# Srsf3 (Serine/arginine-rich splicing factor 3) in Rattus norvegicus

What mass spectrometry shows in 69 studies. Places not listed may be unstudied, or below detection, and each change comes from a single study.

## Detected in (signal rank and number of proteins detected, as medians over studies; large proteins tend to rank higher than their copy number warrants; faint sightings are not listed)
  cerebellum molecular layer  no. 120 of 5100 (1 study)
  testis  no. 180 of 4400 (2 studies, 83 to 270)
  cerebellar white matter  no. 200 of 4900 (1 study)
  lung  no. 230 of 5100 (1 study)
  thymus  no. 220 of 3800 (1 study)
  INS-1 cells  no. 260 of 5000 (1 study)
  heart primordium  no. 330 of 7200 (1 study)
  spermatocytes  no. 260 of 4300 (1 study)
  atrial cardiomyocytes  no. 300 of 4400 (1 study)
  primitive heart tube  no. 450 of 7100 (1 study)
  bone marrow mesenchymal stromal cells  no. 470 of 7300 (1 study)
  submandibular gland  no. 430 of 4700 (1 study)
  spermatids  no. 410 of 4200 (1 study)
  prostate  no. 420 of 3900 (1 study)
  cortical neurons  no. 490 of 4700 (1 study)
  oligodendrocyte precursor cells  no. 460 of 3400 (1 study)
  Sertoli cells  no. 530 of 4400 (1 study)
  PC12 cells  no. 510 of 3700 (2 studies, 280 to 740)
  skeletal muscle  no. 490 of 3400 (1 study)
  kidney  no. 660 of 6200 (4 studies, 350 to 1000)
  glomerulus  no. 670 of 6200 (1 study)
  cultured neuronal cells  no. 700 of 6300 (1 study)
  RCS cells  no. 540 of 3400 (1 study)
  periodontal ligament  no. 240 of 600 (1 study)
  R28 cells  no. 670 of 4200 (1 study)
  kidney tubules  no. 810 of 5900 (1 study)
  brain  no. 630 of 3300 (3 studies, 570 to 1200)
  INS-1E cells  no. 870 of 6300 (2 studies, 220 to 1500)
  trigeminal ganglion  no. 840 of 4800 (1 study)
  retina  no. 240 of 350 (1 study)
  astrocytes  no. 770 of 3700 (1 study)
  visual cortex  no. 580 of 1900 (1 study)
  liver  no. 830 of 3700 (7 studies, 610 to 1200)
  cardiac fibroblasts  no. 780 of 2800 (1 study)
  cardiomyocytes  no. 1100 of 4000 (3 studies, 350 to 1900)
  medial prefrontal cortex  no. 1200 of 4500 (1 study)
  hippocampus  no. 1200 of 4800 (7 studies, 580 to 1600)
  nucleus accumbens  no. 1400 of 5900 (2 studies, 1000 to 1800)
  heart left ventricle  no. 1100 of 3400 (3 studies, 1100 to 1300)
  heart  no. 1300 of 4300 (4 studies, 250 to 2100)
  spinal cord  no. 1600 of 6700 (2 studies, 1100 to 2000)
  ependymal cells  no. 660 of 1100 (1 study)
  right atrium  no. 1600 of 5700 (1 study)
  right ventricle  no. 1700 of 5300 (1 study)
  left atrium  no. 1700 of 5600 (1 study)
  neocortex  no. 1400 of 3300 (1 study)
  primary hepatocytes  no. 1200 of 2200 (1 study)
  left ventricle  no. 1900 of 5400 (1 study)
  medial amygdala  no. 1800 of 4500 (1 study)
  spinal dorsal horn  no. 1100 of 1700 (1 study)
  frontal cortex  no. 2300 of 6700 (1 study)
  cardiomyocyte-neuron co-culture  no. 1500 of 2500 (1 study)
  neurointermediate lobe of pituitary  no. 4800 of 7000 (1 study)

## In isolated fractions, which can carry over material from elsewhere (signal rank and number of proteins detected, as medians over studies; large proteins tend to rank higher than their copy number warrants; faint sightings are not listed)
  forebrain, nucleus  no. 10 of 850 (1 study)
  INS-1E cells, nucleus  no. 40 of 9300 (1 study)
  liver, microsomes  no. 220 of 5400 (1 study)
  INS-1E cells, membranes  no. 560 of 9300 (1 study)
  L6 myoblasts, membranes  no. 620 of 6200 (1 study)

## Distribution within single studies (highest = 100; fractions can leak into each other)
  testis 100, lung 42, kidney 42, skeletal muscle 21
  testis 100, brain 52, kidney 43, liver 36
  fractions of INS-1E cells: nucleus 100, whole 15, membranes 6, cytoplasm 1

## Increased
  morphine (10 mg/kg daily, 10 days) vs saline control [liver microsomal fraction of adult male Wistar rats]: 2.2x (n=3)

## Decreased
  1 day of differentiation vs undifferentiated myoblasts [membrane-enriched fraction of rat L6 myoblast cell line differentiated into myotubes]: 1.4x (n=3)
  7-day myotubes vs undifferentiated myoblasts [membrane-enriched fraction of rat L6 myoblast cell line differentiated into myotubes]: 1.7x (n=3)

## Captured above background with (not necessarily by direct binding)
  UV crosslinked vs non-crosslinked, phenylephrine-treated cells [RNA-interactome-capture pull-downs from cultured neonatal rat cardiomyocytes]: 5.6x (n=2)
  PDE3A1-mCherry pull-down vs mCherry alone [RFP-Trap pull-downs from neonatal rat ventricular myocytes]: quantified only in PDE3A1 bait (n=3)

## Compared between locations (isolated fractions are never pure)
  cardiac fibroblasts vs cardiomyocytes [Rattus norvegicus]: 5.4x higher (n=3)
  defect callus with scaffold vs contralateral bone, diabetic rats, 21 days [femoral bone tissue of rats]: 1.3x higher (n=4)
  cytoplasm vs total lysate [Rattus norvegicus INS-1E cells]: 37x lower (n=3)
  membrane fraction vs total lysate [Rattus norvegicus INS-1E cells]: 3.1x lower (n=3)
  nucleus vs total lysate [Rattus norvegicus INS-1E cells]: 5.9x higher (n=3)
  leg muscle vs kidney [Rattus norvegicus]: 1.9x lower (n=4)
  testis vs kidney [Rattus norvegicus]: 2.4x higher (n=4)
  testis vs liver [Rattus norvegicus]: 2.7x higher (n=3)

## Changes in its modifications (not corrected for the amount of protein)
  S138 and/or S140 phosphorylation (Q0ZFS8): myocardial hypertrophy and fibrosis model vs control [rat cardiac cells in an in vitro model of myocardial hypertrophy and fibrosis]: 1.7x higher (n=3)